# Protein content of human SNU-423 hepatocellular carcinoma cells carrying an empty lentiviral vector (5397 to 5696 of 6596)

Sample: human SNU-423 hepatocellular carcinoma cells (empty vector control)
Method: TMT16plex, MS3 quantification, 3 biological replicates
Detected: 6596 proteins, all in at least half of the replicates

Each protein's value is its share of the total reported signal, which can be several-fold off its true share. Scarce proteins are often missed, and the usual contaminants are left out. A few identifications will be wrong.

RNF31, E3 ubiquitin-protein ligase RNF31 [Q96EP0]; 9.4 ppm
C18orf21, UPF0711 protein C18orf21 [Q32NC0]; 9.4 ppm
HDDC3, Guanosine-3',5'-bis(diphosphate) 3'-pyrophosphohydrolase MESH1 [Q8N4P3]; 9.4 ppm
IP6K1, Inositol hexakisphosphate kinase 1 [Q92551]; 9.4 ppm
NCOA7, Nuclear receptor coactivator 7 [Q8NI08]; 9.4 ppm
XYLB, Xylulose kinase [O75191]; 9.4 ppm
TMEM181, Transmembrane protein 181 [Q9P2C4]; 9.4 ppm
STX6, Syntaxin-6 [O43752]; 9.4 ppm
TYW1B, S-adenosyl-L-methionine-dependent tRNA 4-demethylwyosine synthase TYW1B [Q6NUM6]; 9.4 ppm
STK3, Serine/threonine-protein kinase 3 [Q13188]; 9.3 ppm
TRAPPC11, Trafficking protein particle complex subunit 11 [Q7Z392]; 9.3 ppm
HAUS1, HAUS augmin-like complex subunit 1 [Q96CS2]; 9.3 ppm
PPFIBP2, Liprin-beta-2 [Q8ND30]; 9.3 ppm
RPS6KB1, Ribosomal protein S6 kinase beta-1 [P23443]; 9.3 ppm
MAPK13, Mitogen-activated protein kinase 13 [O15264]; 9.3 ppm
MRPS21, Small ribosomal subunit protein bS21m [P82921]; 9.3 ppm
INTS2, Integrator complex subunit 2 [Q9H0H0]; 9.3 ppm
UBTD1, Ubiquitin domain-containing protein 1 [Q9HAC8]; 9.3 ppm
PDIA2, Protein disulfide-isomerase A2 [Q13087]; 9.3 ppm
PAM, Peptidyl-glycine alpha-amidating monooxygenase [P19021]; 9.2 ppm
DERL2, Derlin-2 [Q9GZP9]; 9.2 ppm
TCP11L1, T-complex protein 11-like protein 1 [Q9NUJ3]; 9.2 ppm
ROMO1, Reactive oxygen species modulator 1 [P60602]; 9.2 ppm
MANEA, Glycoprotein endo-alpha-1,2-mannosidase [Q5SRI9]; 9.2 ppm
HMG20B, SWI/SNF-related matrix-associated actin-dependent regulator of chromatin subfamily E member 1-related [Q9P0W2]; 9.2 ppm
CTDSP1, Carboxy-terminal domain RNA polymerase II polypeptide A small phosphatase 1 [Q9GZU7]; 9.2 ppm
LARP1B, La-related protein 1B [Q659C4]; 9.2 ppm
PUS10, tRNA pseudouridine synthase Pus10 [Q3MIT2]; 9.2 ppm
NTHL1, Endonuclease III-like protein 1 [P78549]; 9.1 ppm
KANSL2, KAT8 regulatory NSL complex subunit 2 [Q9H9L4]; 9.1 ppm
DESI1, Desumoylating isopeptidase 1 [Q6ICB0]; 9.1 ppm
EFR3A, Protein EFR3 homolog A [Q14156]; 9.1 ppm
DIS3L, DIS3-like exonuclease 1 [Q8TF46]; 9.1 ppm
HEATR6, HEAT repeat-containing protein 6 [Q6AI08]; 9.1 ppm
KDM6A, Lysine-specific demethylase 6A [O15550]; 9.1 ppm
CRTC2, CREB-regulated transcription coactivator 2 [Q53ET0]; 9.1 ppm
ANAPC16, Anaphase-promoting complex subunit 16 [Q96DE5]; 9 ppm
SUDS3, Sin3 histone deacetylase corepressor complex component SDS3 [Q9H7L9]; 9 ppm
DPYSL4, Dihydropyrimidinase-related protein 4 [O14531]; 9 ppm
ACP6, Lysophosphatidic acid phosphatase type 6 [Q9NPH0]; 9 ppm
PIP4K2A, Phosphatidylinositol 5-phosphate 4-kinase type-2 alpha [P48426]; 9 ppm
TMEM40, Transmembrane protein 40 [Q8WWA1]; 9 ppm
ERI1, 3'-5' exoribonuclease 1 [Q8IV48]; 9 ppm
BTN3A3, Butyrophilin subfamily 3 member A3 [O00478]; 9 ppm
TOP3B, DNA topoisomerase 3-beta-1 [O95985]; 8.9 ppm
BORCS6, BLOC-1-related complex subunit 6 [Q96GS4]; 8.9 ppm
ZBTB38, Zinc finger and BTB domain-containing protein 38 [Q8NAP3]; 8.9 ppm
TIMP1, Metalloproteinase inhibitor 1 [P01033]; 8.9 ppm
POU2F1, POU domain, class 2, transcription factor 1 [P14859]; 8.9 ppm
HSF1, Heat shock factor protein 1 [Q00613]; 8.9 ppm
OCC1, Overexpressed in colon carcinoma 1 protein [Q8TAD7]; 8.9 ppm
BEND3, BEN domain-containing protein 3 [Q5T5X7]; 8.9 ppm
ANAPC4, Anaphase-promoting complex subunit 4 [Q9UJX5]; 8.9 ppm
MEX3A, RNA-binding protein MEX3A [A1L020]; 8.9 ppm
TTC14, Tetratricopeptide repeat protein 14 [Q96N46]; 8.8 ppm
NXT2, NTF2-related export protein 2 [Q9NPJ8]; 8.8 ppm
LENG1, Leukocyte receptor cluster member 1 [Q96BZ8]; 8.8 ppm
WASH2P, WAS protein family homolog 2 [Q6VEQ5]; 8.8 ppm
GOSR1, Golgi SNAP receptor complex member 1 [O95249]; 8.8 ppm
NGRN, Neugrin [Q9NPE2]; 8.8 ppm
BLTP2, Bridge-like lipid transfer protein family member 2 [Q14667]; 8.8 ppm
RFX5, DNA-binding protein RFX5 [P48382]; 8.8 ppm
PABIR1, PPP2R1A-PPP2R2A-interacting phosphatase regulator 1 [Q96E09]; 8.8 ppm
COMMD7, COMM domain-containing protein 7 [Q86VX2]; 8.8 ppm
AGO1, Protein argonaute-1 [Q9UL18]; 8.8 ppm
ALS2, Alsin [Q96Q42]; 8.8 ppm
SLC29A1, Equilibrative nucleoside transporter 1 [Q99808]; 8.7 ppm
TMEM161A, Transmembrane protein 161A [Q9NX61]; 8.7 ppm
CTU2, Cytoplasmic tRNA 2-thiolation protein 2 [Q2VPK5]; 8.7 ppm
UBAP1, Ubiquitin-associated protein 1 [Q9NZ09]; 8.7 ppm
TSPAN10, Tetraspanin-10 [Q9H1Z9]; 8.7 ppm
NBEAL1, Neurobeachin-like protein 1 [Q6ZS30]; 8.7 ppm
NUDT16L1, Tudor-interacting repair regulator protein [Q9BRJ7]; 8.6 ppm
ATG101, Autophagy-related protein 101 [Q9BSB4]; 8.6 ppm
SLC12A9, Solute carrier family 12 member 9 [Q9BXP2]; 8.6 ppm
FBXO38, F-box only protein 38 [Q6PIJ6]; 8.6 ppm
NME4, Nucleoside diphosphate kinase, mitochondrial [O00746]; 8.6 ppm
LRIG1, Leucine-rich repeats and immunoglobulin-like domains protein 1 [Q96JA1]; 8.6 ppm
PRKD2, Serine/threonine-protein kinase D2 [Q9BZL6]; 8.6 ppm
SMAD2, Mothers against decapentaplegic homolog 2 [Q15796]; 8.5 ppm
SPG11, Spatacsin [Q96JI7]; 8.5 ppm
ORMDL3, ORM1-like protein 3 [Q8N138]; 8.5 ppm
SPPL2B, Signal peptide peptidase-like 2B [Q8TCT7]; 8.5 ppm
RNF10, E3 ubiquitin-protein ligase RNF10 [Q8N5U6]; 8.5 ppm
TIGAR, Fructose-2,6-bisphosphatase TIGAR [Q9NQ88]; 8.5 ppm
SELENOM, Selenoprotein M [Q8WWX9]; 8.5 ppm
ITFG1, T-cell immunomodulatory protein [Q8TB96]; 8.5 ppm
RASA3, Ras GTPase-activating protein 3 [Q14644]; 8.5 ppm
HSD3B7, 3 beta-hydroxysteroid dehydrogenase type 7 [Q9H2F3]; 8.5 ppm
CCPG1, Cell cycle progression protein 1 [Q9ULG6]; 8.4 ppm
MAN2B2, Epididymis-specific alpha-mannosidase [Q9Y2E5]; 8.4 ppm
KANK1, KN motif and ankyrin repeat domain-containing protein 1 [Q14678]; 8.4 ppm
RAB5A, Ras-related protein Rab-5A [P20339]; 8.4 ppm
SELENOO, Protein adenylyltransferase SelO, mitochondrial [Q9BVL4]; 8.4 ppm
TTYH3, Protein tweety homolog 3 [Q9C0H2]; 8.4 ppm
CYRIA, CYFIP-related Rac1 interactor A [Q9H0Q0]; 8.4 ppm
EPS8L3, Epidermal growth factor receptor kinase substrate 8-like protein 3 [Q8TE67]; 8.4 ppm
MAX, Protein max [P61244]; 8.4 ppm
MTERF4, Transcription termination factor 4, mitochondrial [Q7Z6M4]; 8.4 ppm
GGT1, Glutathione hydrolase 1 proenzyme [P19440]; 8.4 ppm
AIF1L, Allograft inflammatory factor 1-like [Q9BQI0]; 8.4 ppm
GAS2, Growth arrest-specific protein 2 [O43903]; 8.4 ppm
EOGT, EGF domain-specific O-linked N-acetylglucosamine transferase [Q5NDL2]; 8.4 ppm
MARF1, Meiosis regulator and mRNA stability factor 1 [Q9Y4F3]; 8.3 ppm
PTPRG, Receptor-type tyrosine-protein phosphatase gamma [P23470]; 8.3 ppm
CHAC2, Glutathione-specific gamma-glutamylcyclotransferase 2 [Q8WUX2]; 8.3 ppm
STK35, Serine/threonine-protein kinase 35 [Q8TDR2]; 8.3 ppm
SNRNP27, U4/U6.U5 small nuclear ribonucleoprotein 27 kDa protein [Q8WVK2]; 8.3 ppm
PIAS4, E3 SUMO-protein ligase PIAS4 [Q8N2W9]; 8.3 ppm
TMED3, Transmembrane emp24 domain-containing protein 3 [Q9Y3Q3]; 8.3 ppm
CDCA2, Cell division cycle-associated protein 2 [Q69YH5]; 8.3 ppm
BET1L, BET1-like protein [Q9NYM9]; 8.3 ppm
ARNT, Aryl hydrocarbon receptor nuclear translocator [P27540]; 8.3 ppm
COX7C, Cytochrome c oxidase subunit 7C, mitochondrial [P15954]; 8.2 ppm
H1-0, Histone H1.0 [P07305]; 8.2 ppm
TRIM38, E3 ubiquitin-protein ligase TRIM38 [O00635]; 8.2 ppm
NR2F2, COUP transcription factor 2 [P24468]; 8.2 ppm
ALG3, Dol-P-Man:Man(5)GlcNAc(2)-PP-Dol alpha-1,3-mannosyltransferase [Q92685]; 8.2 ppm
PJA1, E3 ubiquitin-protein ligase Praja-1 [Q8NG27]; 8.2 ppm
TNIK, TRAF2 and NCK-interacting protein kinase [Q9UKE5]; 8.2 ppm
EMC10, ER membrane protein complex subunit 10 [Q5UCC4]; 8.2 ppm
TRABD, TraB domain-containing protein [Q9H4I3]; 8.2 ppm
SUPT7L, STAGA complex 65 subunit gamma [O94864]; 8.2 ppm
TCEAL9, Transcription elongation factor A protein-like 9 [Q9UHQ7]; 8.2 ppm
TLCD1, TLC domain-containing protein 1 [Q96CP7]; 8.2 ppm
RDH10, Retinol dehydrogenase 10 [Q8IZV5]; 8.2 ppm
PARVB, Beta-parvin [Q9HBI1]; 8.2 ppm
RIMOC1, RAB7A-interacting MON1-CCZ1 complex subunit 1 [A6NDU8]; 8.2 ppm
KLF16, Krueppel-like factor 16 [Q9BXK1]; 8.1 ppm
DOCK6, Dedicator of cytokinesis protein 6 [Q96HP0]; 8.1 ppm
FAM169A, Soluble lamin-associated protein of 75 kDa [Q9Y6X4]; 8.1 ppm
TSEN54, tRNA-splicing endonuclease subunit Sen54 [Q7Z6J9]; 8.1 ppm
SYNGR1, Synaptogyrin-1 [O43759]; 8.1 ppm
TUT1, Speckle targeted PIP5K1A-regulated poly(A) polymerase [Q9H6E5]; 8.1 ppm
BICRA, BRD4-interacting chromatin-remodeling complex-associated protein [Q9NZM4]; 8.1 ppm
MYRF, Myelin regulatory factor [Q9Y2G1]; 8 ppm
PTER, N-acetyltaurine hydrolase [Q96BW5]; 8 ppm
DMTN, Dematin [Q08495]; 8 ppm
TSR2, Pre-rRNA-processing protein TSR2 homolog [Q969E8]; 8 ppm
ARHGAP21, Rho GTPase-activating protein 21 [Q5T5U3]; 8 ppm
TYSND1, Peroxisomal leader peptide-processing protease [Q2T9J0]; 8 ppm
ZNF672, Zinc finger protein 672 [Q499Z4]; 8 ppm
IFIT1, Antiviral innate immune response effector IFIT1 [P09914]; 8 ppm
TSPAN4, Tetraspanin-4 [O14817]; 7.9 ppm
SKP2, S-phase kinase-associated protein 2 [Q13309]; 7.9 ppm
YIPF3, Protein YIPF3 [Q9GZM5]; 7.9 ppm
RILPL1, RILP-like protein 1 [Q5EBL4]; 7.9 ppm
ZFAND6, AN1-type zinc finger protein 6 [Q6FIF0]; 7.9 ppm
TRADD, Tumor necrosis factor receptor type 1-associated DEATH domain protein [Q15628]; 7.9 ppm
ATXN7L3B, Ataxin-7-like protein 3B [Q96GX2]; 7.9 ppm
TMEM65, Transmembrane protein 65 [Q6PI78]; 7.9 ppm
BAK1, Bcl-2 homologous antagonist/killer [Q16611]; 7.9 ppm
IRF2BPL, Probable E3 ubiquitin-protein ligase IRF2BPL [Q9H1B7]; 7.9 ppm
NOL12, Nucleolar protein 12 [Q9UGY1]; 7.9 ppm
MT-ND4, NADH-ubiquinone oxidoreductase chain 4 [P03905]; 7.9 ppm
STX17, Syntaxin-17 [P56962]; 7.8 ppm
SLC25A20, Mitochondrial carnitine/acylcarnitine carrier protein [O43772]; 7.8 ppm
GORAB, RAB6-interacting golgin [Q5T7V8]; 7.8 ppm
GGT7, Glutathione hydrolase 7 [Q9UJ14]; 7.8 ppm
MTRES1, Mitochondrial transcription rescue factor 1 [Q9P0P8]; 7.8 ppm
GPATCH2, G patch domain-containing protein 2 [Q9NW75]; 7.8 ppm
LRIF1, Ligand-dependent nuclear receptor-interacting factor 1 [Q5T3J3]; 7.8 ppm
EVI5, Ecotropic viral integration site 5 protein homolog [O60447]; 7.8 ppm
COQ6, Ubiquinone biosynthesis monooxygenase COQ6, mitochondrial [Q9Y2Z9]; 7.7 ppm
DENND3, DENN domain-containing protein 3 [A2RUS2]; 7.7 ppm
NAGA, Alpha-N-acetylgalactosaminidase [P17050]; 7.7 ppm
MRPS16, Small ribosomal subunit protein bS16m [Q9Y3D3]; 7.7 ppm
MTNAP1, Mitochondrial nucleoid-associated protein 1 [Q9BSJ5]; 7.7 ppm
TANGO6, Transport and Golgi organization protein 6 homolog [Q9C0B7]; 7.7 ppm
SLC39A7, Zinc transporter SLC39A7 [Q92504]; 7.7 ppm
GALNS, N-acetylgalactosamine-6-sulfatase [P34059]; 7.7 ppm
NBR1, Next to BRCA1 gene 1 protein [Q14596]; 7.7 ppm
STRADA, STE20-related kinase adapter protein alpha [Q7RTN6]; 7.7 ppm
ARSA, Arylsulfatase A [P15289]; 7.7 ppm
GON7, EKC/KEOPS complex subunit GON7 [Q9BXV9]; 7.6 ppm
NSMAF, Protein FAN [Q92636]; 7.6 ppm
C1orf198, Uncharacterized protein C1orf198 [Q9H425]; 7.6 ppm
L1CAM, Neural cell adhesion molecule L1 [P32004]; 7.6 ppm
MEN1, Menin [O00255]; 7.6 ppm
LYRM2, LYR motif-containing protein 2 [Q9NU23]; 7.6 ppm
SLC35A4, SLC35A4 upstream open reading frame protein [L0R6Q1]; 7.5 ppm
CCDC97, Coiled-coil domain-containing protein 97 [Q96F63]; 7.5 ppm
LMBRD2, G-protein coupled receptor-associated protein LMBRD2 [Q68DH5]; 7.5 ppm
HECTD4, Probable E3 ubiquitin-protein ligase HECTD4 [Q9Y4D8]; 7.5 ppm
NQO1, NAD(P)H dehydrogenase [quinone] 1 [P15559]; 7.5 ppm
HSD17B8, (3R)-3-hydroxyacyl-CoA dehydrogenase [Q92506]; 7.5 ppm
HIKESHI, Protein Hikeshi [Q53FT3]; 7.5 ppm
LDAH, Lipid droplet-associated hydrolase [Q9H6V9]; 7.4 ppm
TRAF1, TNF receptor-associated factor 1 [Q13077]; 7.4 ppm
HLA-E, HLA class I histocompatibility antigen, alpha chain E [P13747]; 7.4 ppm
BMI1, Polycomb complex protein BMI-1 [P35226]; 7.4 ppm
CCDC80, Coiled-coil domain-containing protein 80 [Q76M96]; 7.4 ppm
RIPK4, Receptor-interacting serine/threonine-protein kinase 4 [P57078]; 7.4 ppm
SBF2, Myotubularin-related protein 13 [Q86WG5]; 7.4 ppm
TMEM41B, Transmembrane protein 41B [Q5BJD5]; 7.4 ppm
TWSG1, Twisted gastrulation protein homolog 1 [Q9GZX9]; 7.4 ppm
VLDLR, Very low-density lipoprotein receptor [P98155]; 7.4 ppm
RSPRY1, RING finger and SPRY domain-containing protein 1 [Q96DX4]; 7.4 ppm
BOLA1, BolA-like protein 1 [Q9Y3E2]; 7.4 ppm
EEF1AKMT2, EEF1A lysine methyltransferase 2 [Q5JPI9]; 7.4 ppm
PNMA3, Paraneoplastic antigen Ma3 [Q9UL41]; 7.4 ppm
RNF167, E3 ubiquitin-protein ligase RNF167 [Q9H6Y7]; 7.4 ppm
HLCS, Biotin--protein ligase [P50747]; 7.4 ppm
CHFR, E3 ubiquitin-protein ligase CHFR [Q96EP1]; 7.4 ppm
WDR53, WD repeat-containing protein 53 [Q7Z5U6]; 7.3 ppm
TTF2, Transcription termination factor 2 [Q9UNY4]; 7.3 ppm
DYNLL2, Dynein light chain 2, cytoplasmic [Q96FJ2]; 7.3 ppm
PPP2R2D, Serine/threonine-protein phosphatase 2A 55 kDa regulatory subunit B delta isoform [Q66LE6]; 7.3 ppm
MRPL16, Large ribosomal subunit protein uL16m [Q9NX20]; 7.3 ppm
CTH, Cystathionine gamma-lyase [P32929]; 7.3 ppm
ALG11, GDP-Man:Man(3)GlcNAc(2)-PP-Dol alpha-1,2-mannosyltransferase [Q2TAA5]; 7.3 ppm
WDR54, WD repeat-containing protein 54 [Q9H977]; 7.3 ppm
NHLRC3, NHL repeat-containing protein 3 [Q5JS37]; 7.3 ppm
SMYD2, N-lysine methyltransferase SMYD2 [Q9NRG4]; 7.3 ppm
RGPD5, RANBP2-like and GRIP domain-containing protein 5/6 [Q99666]; 7.3 ppm
MLX, Max-like protein X [Q9UH92]; 7.3 ppm
NAA30, N-alpha-acetyltransferase 30 [Q147X3]; 7.3 ppm
KCTD3, BTB/POZ domain-containing protein KCTD3 [Q9Y597]; 7.2 ppm
LRG1, Leucine-rich alpha-2-glycoprotein [P02750]; 7.2 ppm
ADGRL2, Adhesion G protein-coupled receptor L2 [O95490]; 7.2 ppm
RPP14, Ribonuclease P protein subunit p14 [O95059]; 7.2 ppm
DCP1B, mRNA-decapping enzyme 1B [Q8IZD4]; 7.2 ppm
TFPI, Tissue factor pathway inhibitor [P10646]; 7.2 ppm
TTI2, TELO2-interacting protein 2 [Q6NXR4]; 7.2 ppm
KIF3C, Kinesin-like protein KIF3C [O14782]; 7.2 ppm
SNX7, Sorting nexin-7 [Q9UNH6]; 7.2 ppm
BCKDHB, 2-oxoisovalerate dehydrogenase subunit beta, mitochondrial [P21953]; 7.2 ppm
YIF1B, Protein YIF1B [Q5BJH7]; 7.2 ppm
CTHRC1, Collagen triple helix repeat-containing protein 1 [Q96CG8]; 7.1 ppm
ZNF460, Zinc finger protein 460 [Q14592]; 7.1 ppm
TAB3, TGF-beta-activated kinase 1 and MAP3K7-binding protein 3 [Q8N5C8]; 7.1 ppm
MRPL10, Large ribosomal subunit protein uL10m [Q7Z7H8]; 7.1 ppm
CDC34, Ubiquitin-conjugating enzyme E2 R1 [P49427]; 7.1 ppm
AKNA, Microtubule organization protein AKNA [Q7Z591]; 7.1 ppm
SYTL4, Synaptotagmin-like protein 4 [Q96C24]; 7.1 ppm
LCP1, Plastin-2 [P13796]; 7.1 ppm
USP28, Ubiquitin carboxyl-terminal hydrolase 28 [Q96RU2]; 7.1 ppm
INTS12, Integrator complex subunit 12 [Q96CB8]; 7.1 ppm
C19orf47, Uncharacterized protein C19orf47 [Q8N9M1]; 7.1 ppm
TUBA8, Tubulin alpha-8 chain [Q9NY65]; 7.1 ppm
NDUFA3, NADH dehydrogenase [ubiquinone] 1 alpha subcomplex subunit 3 [O95167]; 7 ppm
PEX13, Peroxisomal membrane protein PEX13 [Q92968]; 7 ppm
RELB, Transcription factor RelB [Q01201]; 7 ppm
BLOC1S3, Biogenesis of lysosome-related organelles complex 1 subunit 3 [Q6QNY0]; 7 ppm
AGAP3, Arf-GAP with GTPase, ANK repeat and PH domain-containing protein 3 [Q96P47]; 7 ppm
OXR1, Oxidation resistance protein 1 [Q8N573]; 7 ppm
ARL6IP1, ADP-ribosylation factor-like protein 6-interacting protein 1 [Q15041]; 7 ppm
ZBED1, E3 SUMO-protein ligase ZBED1 [O96006]; 7 ppm
CAMK1D, Calcium/calmodulin-dependent protein kinase type 1D [Q8IU85]; 7 ppm
EAPP, E2F-associated phosphoprotein [Q56P03]; 7 ppm
CIB1, Calcium and integrin-binding protein 1 [Q99828]; 6.9 ppm
BAG5, BAG family molecular chaperone regulator 5 [Q9UL15]; 6.9 ppm
FGF2, Fibroblast growth factor 2 [P09038]; 6.9 ppm
TMEM192, Transmembrane protein 192 [Q8IY95]; 6.9 ppm
NTAN1, Protein N-terminal asparagine amidohydrolase [Q96AB6]; 6.9 ppm
CENPE, Centromere-associated protein E [Q02224]; 6.9 ppm
AUH, Methylglutaconyl-CoA hydratase, mitochondrial [Q13825]; 6.9 ppm
MTRF1L, Peptide chain release factor 1-like, mitochondrial [Q9UGC7]; 6.9 ppm
TMBIM6, Bax inhibitor 1 [P55061]; 6.9 ppm
NFKBIL1, NF-kappa-B inhibitor-like protein 1 [Q9UBC1]; 6.9 ppm
ATP1A3, Sodium/potassium-transporting ATPase subunit alpha-3 [P13637]; 6.8 ppm
SETX, Probable helicase senataxin [Q7Z333]; 6.8 ppm
PLEKHF2, Pleckstrin homology domain-containing family F member 2 [Q9H8W4]; 6.8 ppm
DPY19L1, Protein C-mannosyl-transferase DPY19L1 [Q2PZI1]; 6.8 ppm
ZFYVE27, Protrudin [Q5T4F4]; 6.8 ppm
MRFAP1, MORF4 family-associated protein 1 [Q9Y605]; 6.7 ppm
SLC30A1, Proton-coupled zinc antiporter SLC30A1 [Q9Y6M5]; 6.7 ppm
PKNOX1, Homeobox protein PKNOX1 [P55347]; 6.7 ppm
TMEM259, Membralin [Q4ZIN3]; 6.7 ppm
UNC119B, Protein unc-119 homolog B [A6NIH7]; 6.7 ppm
ZSCAN2, Zinc finger and SCAN domain-containing protein 2 [Q7Z7L9]; 6.7 ppm
NKAPD1, Uncharacterized protein NKAPD1 [Q6ZUT1]; 6.7 ppm
ANKRD46, Ankyrin repeat domain-containing protein 46 [Q86W74]; 6.7 ppm
C12orf57, Protein C10 [Q99622]; 6.7 ppm
PKMYT1, Membrane-associated tyrosine- and threonine-specific cdc2-inhibitory kinase [Q99640]; 6.7 ppm
BPGM, Bisphosphoglycerate mutase [P07738]; 6.7 ppm
RHBDD2, Rhomboid domain-containing protein 2 [Q6NTF9]; 6.7 ppm
GPATCH1, G patch domain-containing protein 1 [Q9BRR8]; 6.7 ppm
DENND5B, DENN domain-containing protein 5B [Q6ZUT9]; 6.7 ppm
SEC11C, Signal peptidase complex catalytic subunit SEC11C [Q9BY50]; 6.6 ppm
GRK6, G protein-coupled receptor kinase 6 [P43250]; 6.6 ppm
KATNB1, Katanin p80 WD40 repeat-containing subunit B1 [Q9BVA0]; 6.6 ppm
ZNF189, Zinc finger protein 189 [O75820]; 6.6 ppm
PIGO, GPI ethanolamine phosphate transferase 3, catalytic subunit [Q8TEQ8]; 6.6 ppm
GPRIN1, G protein-regulated inducer of neurite outgrowth 1 [Q7Z2K8]; 6.6 ppm
GLCE, D-glucuronyl C5-epimerase [O94923]; 6.6 ppm
ZNF219, Zinc finger protein 219 [Q9P2Y4]; 6.6 ppm
POLG, DNA polymerase subunit gamma-1 [P54098]; 6.6 ppm
BCL9, B-cell CLL/lymphoma 9 protein [O00512]; 6.6 ppm
SNCA, Alpha-synuclein [P37840]; 6.6 ppm
NFATC2, Nuclear factor of activated T-cells, cytoplasmic 2 [Q13469]; 6.6 ppm
EBP, 3-beta-hydroxysteroid-Delta(8),Delta(7)-isomerase [Q15125]; 6.6 ppm
CCNYL1, Cyclin-Y-like protein 1 [Q8N7R7]; 6.5 ppm
ELL, RNA polymerase II elongation factor ELL [P55199]; 6.5 ppm
RAB11A, Ras-related protein Rab-11A [P62491]; 6.5 ppm
FTCD, Formimidoyltransferase-cyclodeaminase [O95954]; 6.5 ppm
PDK3, [Pyruvate dehydrogenase (acetyl-transferring)] kinase isozyme 3, mitochondrial [Q15120]; 6.5 ppm
CD320, CD320 antigen [Q9NPF0]; 6.5 ppm
PXDC1, PX domain-containing protein 1 [Q5TGL8]; 6.5 ppm
ZBTB11, Zinc finger and BTB domain-containing protein 11 [O95625]; 6.5 ppm